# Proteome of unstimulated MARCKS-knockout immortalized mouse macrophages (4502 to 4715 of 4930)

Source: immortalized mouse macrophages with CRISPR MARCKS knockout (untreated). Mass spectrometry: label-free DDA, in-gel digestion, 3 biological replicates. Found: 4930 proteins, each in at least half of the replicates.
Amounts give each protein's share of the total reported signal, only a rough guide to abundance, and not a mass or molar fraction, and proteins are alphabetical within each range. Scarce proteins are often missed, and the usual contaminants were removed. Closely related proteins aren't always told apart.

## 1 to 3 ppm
Aars2 (Alanine--tRNA ligase, mitochondrial) [Q14CH7]; Abcc3 (ATP-binding cassette sub-family C member 3) [B2RX12]; Abcg1 (ATP-binding cassette sub-family G member 1) [Q64343]; Acbd5 (Acyl-CoA-binding domain-containing protein 5) [Q5XG73]; Acsf3 (Malonate--CoA ligase ACSF3, mitochondrial) [Q3URE1]; Actr8 (Actin-related protein 8) [Q8R2S9]; Add3 (Gamma-adducin) [Q9QYB5]; Agpat1 (1-acyl-sn-glycerol-3-phosphate acyltransferase alpha) [O35083]; Akap13 (A-kinase anchor protein 13) [E9Q394]; Akap9 (A-kinase anchor protein 9) [Q70FJ1]; Alas1 (5-aminolevulinate synthase, non-specific, mitochondrial) [Q8VC19]; Ammecr1 (Nuclear protein AMMECR1) [Q9JHT5]; Ankrd54 (Ankyrin repeat domain-containing protein 54) [Q91WK7].
Ap4s1 (AP-4 complex subunit sigma-1) [Q9WVL1]; Arhgap11a (Rho GTPase-activating protein 11A) [Q80Y19]; Arl14ep (ARL14 effector protein) [Q8BIX3]; Asf1a (Histone chaperone ASF1A) [Q9CQE6]; Atp6v0a2 (V-type proton ATPase 116 kDa subunit a 2) [P15920]; B3galt6 (Beta-1,3-galactosyltransferase 6) [Q91Z92]; B4galt5 (Beta-1,4-galactosyltransferase 5) [Q9JMK0]; Bcl2l11 (Bcl-2-like protein 11) [O54918]; Birc5 (Baculoviral IAP repeat-containing protein 5) [O70201]; Bora (Protein aurora borealis) [Q8BS90]; Cactin (Splicing factor Cactin) [Q9CS00]; Cask (Peripheral plasma membrane protein CASK) [O70589]; Cd276 (CD276 antigen) [Q8VE98].
Cdc45 (Cell division control protein 45 homolog) [Q9Z1X9]; Cdk5rap1 (Mitochondrial tRNA methylthiotransferase CDK5RAP1) [Q8BTW8]; Cfap298 (Cilia- and flagella-associated protein 298) [Q8BL95]; Chst14 (Carbohydrate sulfotransferase 14) [Q80V53]; Ckap2 (Cytoskeleton-associated protein 2) [Q3V1H1]; Cnnm3 (Metal transporter CNNM3) [Q32NY4]; Cntn1 (Contactin-1) [P12960]; Coro2a (Coronin-2A) [Q8C0P5]; Csad (Cysteine sulfinic acid decarboxylase) [Q9DBE0]; Ctdspl2 (CTD small phosphatase-like protein 2) [Q8BG15]; Ddx11 (ATP-dependent DNA helicase DDX11) [Q6AXC6]; Dlgap5 (Disks large-associated protein 5) [Q8K4R9]; Dmap1 (DNA methyltransferase 1-associated protein 1) [Q9JI44].
Dna2 (DNA replication ATP-dependent helicase/nuclease DNA2) [Q6ZQJ5]; Dnajb12 (DnaJ homolog subfamily B member 12) [Q9QYI4]; Dnajc15 (DnaJ homolog subfamily C member 15) [Q78YY6]; Dock4 (Dedicator of cytokinesis protein 4) [P59764]; Edem3 (ER degradation-enhancing alpha-mannosidase-like protein 3) [Q2HXL6]; Eef1akmt2 (EEF1A lysine methyltransferase 2) [Q9D853]; Ehmt1 (Histone-lysine N-methyltransferase EHMT1) [Q5DW34]; Ehmt2 (Histone-lysine N-methyltransferase EHMT2) [Q9Z148]; Eral1 (GTPase Era, mitochondrial) [Q9CZU4]; Ercc4 (DNA repair endonuclease XPF) [Q9QZD4]; Etnk1 (Ethanolamine kinase 1) [Q9D4V0]; Evi5 (Ecotropic viral integration site 5 protein) [P97366]; Fahd2a (Oxaloacetate tautomerase Fahd2a, mitochondrial) [Q3TC72].
Fam32a (Protein FAM32A) [Q9CR80]; Fam76b (Protein FAM76B) [Q80XP8]; Fbxo7 (F-box only protein 7) [Q3U7U3]; Fndc3a (Fibronectin type-III domain-containing protein 3A) [Q8BX90]; Frmd4a (FERM domain-containing protein 4A) [Q8BIE6]; Fuca2 (Plasma alpha-L-fucosidase) [Q99KR8]; Fuom (Fucose mutarotase) [Q8R2K1]; Galnt1 (Polypeptide N-acetylgalactosaminyltransferase 1) [O08912]; Galt (Galactose-1-phosphate uridylyltransferase) [Q03249]; Gemin2 (Gem-associated protein 2) [Q9CQQ4]; Gemin8 (Gem-associated protein 8) [Q8BHE1]; Ggcx (Vitamin K-dependent gamma-carboxylase) [Q9QYC7]; Ghdc (GH3 domain-containing protein) [Q99J23].
Gng2 (Guanine nucleotide-binding protein G(I)/G(S)/G(O) subunit gamma-2) [P63213]; Gnptab (N-acetylglucosamine-1-phosphotransferase subunits alpha/beta) [Q69ZN6]; Gorasp1 (Golgi reassembly-stacking protein 1) [Q91X51]; Gpn3 (GPN-loop GTPase 3) [Q9D3W4]; Gpr89 (Golgi pH regulator) [Q8BS95]; Gpsm2 (G-protein-signaling modulator 2) [Q8VDU0]; Gramd1b (Protein Aster-B) [Q80TI0]; Hdac10 (Polyamine deacetylase HDAC10) [Q6P3E7]; Hdac3 (Histone deacetylase 3) [O88895]; Hdac4 (Histone deacetylase 4) [Q6NZM9]; Hebp1 (Heme-binding protein 1) [Q9R257]; Higd1a (HIG1 domain family member 1A, mitochondrial) [Q9JLR9]; Hmgb3 (High mobility group protein B3) [O54879].
Homer3 (Homer protein homolog 3) [Q99JP6]; Inip (SOSS complex subunit C) [Q3TXT3]; Ino80 (Chromatin-remodeling ATPase INO80) [Q6ZPV2]; Inpp4b (Type II inositol 3,4-bisphosphate 4-phosphatase) [Q6P1Y8]; Ints2 (Integrator complex subunit 2) [Q80UK8]; Irf8 (Interferon regulatory factor 8) [P23611]; Isca1 (Iron-sulfur cluster assembly 1 homolog, mitochondrial) [Q9D924]; Itpr1 (Inositol 1,4,5-trisphosphate-gated calcium channel ITPR1) [P11881]; Jmy (Junction-mediating and -regulatory protein) [Q9QXM1]; Khdc4 (KH homology domain-containing protein 4) [Q3TCX3]; Kif13a (Kinesin-like protein KIF13A) [Q9EQW7]; Lclat1 (Lysocardiolipin acyltransferase 1) [Q3UN02]; Lemd2 (LEM domain-containing protein 2) [Q6DVA0].
Leng8 (Leukocyte receptor cluster member 8 homolog) [Q8CBY3]; Lgals3bp (Galectin-3-binding protein) [Q07797]; Lrrc8d (Volume-regulated anion channel subunit LRRC8D) [Q8BGR2]; Maged1 (Melanoma-associated antigen D1) [Q9QYH6]; Malt1 (Mucosa-associated lymphoid tissue lymphoma translocation protein 1 homolog) [Q2TBA3]; Man2a2 (Alpha-mannosidase 2x) [Q8BRK9]; Map3k2 (Mitogen-activated protein kinase kinase kinase 2) [Q61083]; Mapkap1 (Target of rapamycin complex 2 subunit MAPKAP1) [Q8BKH7]; Mapkapk3 (MAP kinase-activated protein kinase 3) [Q3UMW7]; Mau2 (MAU2 chromatid cohesion factor homolog) [Q9D2X5]; Mbp (Myelin basic protein) [P04370]; Mcrip2 (MAPK regulated corepressor interacting protein 2) [Q9CQB2]; Mcu (Calcium uniporter protein, mitochondrial) [Q3UMR5].
Me1 (NADP-dependent malic enzyme) [P06801]; Med12 (Mediator of RNA polymerase II transcription subunit 12) [A2AGH6]; Med18 (Mediator of RNA polymerase II transcription subunit 18) [Q9CZ82]; Med22 (Mediator of RNA polymerase II transcription subunit 22) [Q62276]; Men1 (Menin) [O88559]; Mfn1 (Mitofusin-1) [Q811U4]; Mib1 (E3 ubiquitin-protein ligase MIB1) [Q80SY4]; Mief1 (Mitochondrial dynamics protein MID51) [Q8BGV8]; Mios (GATOR2 complex protein MIOS) [Q8VE19]; Mitd1 (MIT domain-containing protein 1) [Q8VDV8]; Mocs1 (Molybdenum cofactor biosynthesis protein 1) [Q5RKZ7]; Morc2a (ATPase MORC2A) [Q69ZX6]; Mrgbp (MRG/MORF4L-binding protein) [Q9DAT2].
Mrpl51 (Large ribosomal subunit protein mL51) [Q9CPY1]; Mrtfa (Myocardin-related transcription factor A) [Q8K4J6]; Mtcl2 (Microtubule cross-linking factor 2) [E1U8D0]; Mtmr14 (Phosphatidylinositol-3,5-bisphosphate 3-phosphatase MTMR14) [Q8VEL2]; Mto1 (5-taurinomethyluridine-[tRNA] synthase subunit MTO1, mitochondrial) [Q923Z3]; Myo7a (Unconventional myosin-VIIa) [P97479]; Nab1 (NGFI-A-binding protein 1) [Q61122]; Nabp2 (SOSS complex subunit B1) [Q8R2Y9]; Ndc80 (Kinetochore protein NDC80 homolog) [Q9D0F1]; Ndufab1 (Acyl carrier protein, mitochondrial) [Q9CR21]; Ndufv3 (NADH dehydrogenase [ubiquinone] flavoprotein 3, mitochondrial) [Q8BK30]; Nenf (Neudesin) [Q9CQ45]; Nfya (Nuclear transcription factor Y subunit alpha) [P23708].
Nipsnap1 (Protein NipSnap homolog 1) [O55125]; Nme7 (Nucleoside diphosphate kinase homolog 7) [Q9QXL8]; Notch2 (Neurogenic locus notch homolog protein 2) [O35516]; Nr2c1 (Nuclear receptor subfamily 2 group C member 1) [Q505F1]; Nsmce1 (Non-structural maintenance of chromosomes element 1 homolog) [Q9D720]; Nudt3 (Diphosphoinositol polyphosphate phosphohydrolase 1) [Q9JI46]; Nuf2 (Kinetochore protein Nuf2) [Q99P69]; Odc1 (Ornithine decarboxylase) [P00860]; Pafah2 (Platelet-activating factor acetylhydrolase 2, cytoplasmic) [Q8VDG7]; Pank3 (Pantothenate kinase 3) [Q8R2W9]; Pclaf (PCNA-associated factor) [Q9CQX4]; Peak1 (Inactive tyrosine-protein kinase PEAK1) [Q69Z38]; Pkmyt1 (Membrane-associated tyrosine- and threonine-specific cdc2-inhibitory kinase) [Q9ESG9].
Plcg1 (1-phosphatidylinositol 4,5-bisphosphate phosphodiesterase gamma-1) [Q62077]; Plscr1 (Phospholipid scramblase 1) [Q9JJ00]; Plscr3 (Phospholipid scramblase 3) [Q9JIZ9]; Ppp1r12c (Protein phosphatase 1 regulatory subunit 12C) [Q3UMT1]; Prkdc (DNA-dependent protein kinase catalytic subunit) [P97313]; Ptk2 (Focal adhesion kinase 1) [P34152]; Ptpn18 (Tyrosine-protein phosphatase non-receptor type 18) [Q61152]; Q5XFZ0 (UPF0711 protein C18orf21 homolog); Q8R3Y5 (Uncharacterized protein C19orf47 homolog); Q9CYI0 (Protein Njmu-R1); Qsox2 (Sulfhydryl oxidase 2) [Q3TMX7]; Rabepk (Rab9 effector protein with kelch motifs) [Q8VCH5]; Rabgef1 (Rab5 GDP/GTP exchange factor) [Q9JM13].
Rbm12b2 (RNA-binding protein 12B-B) [Q66JV4]; Rbm45 (RNA-binding protein 45) [Q8BHN5]; Rcc1l (RCC1-like G exchanging factor-like protein) [Q9CYF5]; Reep4 (Receptor expression-enhancing protein 4) [Q8K072]; Rin2 (Ras and Rab interactor 2) [Q9D684]; Ripk2 (Receptor-interacting serine/threonine-protein kinase 2) [P58801]; Rnaseh1 (Ribonuclease H1) [O70338]; Runx1 (Runt-related transcription factor 1) [Q03347]; Rxra (Retinoic acid receptor RXR-alpha) [P28700]; Sdc4 (Syndecan-4) [O35988]; Shoc2 (Leucine-rich repeat protein SHOC-2) [O88520]; Slc26a11 (Sodium-independent sulfate anion transporter) [Q80ZD3]; Slc39a14 (Metal cation symporter ZIP14) [Q75N73].
Slc43a2 (Large neutral amino acids transporter small subunit 4) [Q8CGA3]; Smyd2 (N-lysine methyltransferase SMYD2) [Q8R5A0]; Snip1 (Smad nuclear-interacting protein 1) [Q8BIZ6]; Spc25 (Kinetochore protein Spc25) [Q3UA16]; Srp19 (Signal recognition particle 19 kDa protein) [Q9D7A6]; Stam (Signal transducing adapter molecule 1) [P70297]; Stat2 (Signal transducer and activator of transcription 2) [Q9WVL2]; Stx2 (Syntaxin-2) [Q00262]; Stx6 (Syntaxin-6) [Q9JKK1]; Sumf2 (Inactive C-alpha-formylglycine-generating enzyme 2) [Q8BPG6]; Sun1 (SUN domain-containing protein 1) [Q9D666]; Suv39h1 (Histone-lysine N-methyltransferase SUV39H1) [O54864]; Swi5 (DNA repair protein SWI5 homolog) [Q8K3D3].
Tada1 (Transcriptional adapter 1) [Q99LM9]; Taf6l (TAF6-like RNA polymerase II p300/CBP-associated factor-associated factor 65 kDa subunit 6L) [Q8R2K4]; Tagln (Transgelin) [P37804]; Taok1 (Serine/threonine-protein kinase TAO1) [Q5F2E8]; Tasor (Protein TASOR) [Q69ZR9]; Tbc1d23 (TBC1 domain family member 23) [Q8K0F1]; Tceanc2 (Transcription elongation factor A N-terminal and central domain-containing protein 2) [Q8R2M0]; Tdp2 (Tyrosyl-DNA phosphodiesterase 2) [Q9JJX7]; Timm10 (Mitochondrial import inner membrane translocase subunit Tim10) [P62073]; Tln2 (Talin-2) [Q71LX4]; Tmem106a (Transmembrane protein 106A) [Q8VC04]; Tmem164 (Transmembrane protein 164) [Q6PHN7]; Tmem177 (Transmembrane protein 177) [Q8BPE4].
Tmem186 (Transmembrane protein 186) [Q9CR76]; Tnf (Tumor necrosis factor) [P06804]; Tor2a (Torsin-2A) [Q8R1J9]; Tor3a (Torsin-3A) [Q9ER38]; Tubgcp6 (Gamma-tubulin complex component 6) [G5E8P0]; Txnrd3 (Thioredoxin reductase 3) [Q99MD6]; Tysnd1 (Peroxisomal leader peptide-processing protease) [Q9DBA6]; Ubqln4 (Ubiquilin-4) [Q99NB8]; Usp36 (Ubiquitin carboxyl-terminal hydrolase 36) [B1AQJ2]; Usp46 (Ubiquitin carboxyl-terminal hydrolase 46) [P62069]; Utp23 (rRNA-processing protein UTP23 homolog) [Q9CX11]; Uxs1 (UDP-glucuronic acid decarboxylase 1) [Q91XL3]; Vcpkmt (Protein N-lysine methyltransferase METTL21D) [Q8C436].
Wdr37 (WD repeat-containing protein 37) [Q8CBE3]; Zgpat (Zinc finger CCCH-type with G patch domain-containing protein) [Q8VDM1]; Zmiz1 (Zinc finger MIZ domain-containing protein 1) [Q6P1E1]; Znf148 (Zinc finger protein 148) [Q61624]; Znf512 (Zinc finger protein 512) [Q69Z99]; Zwint (Outer kinetochore KNL1 complex subunit ZWINT) [Q9CQU5].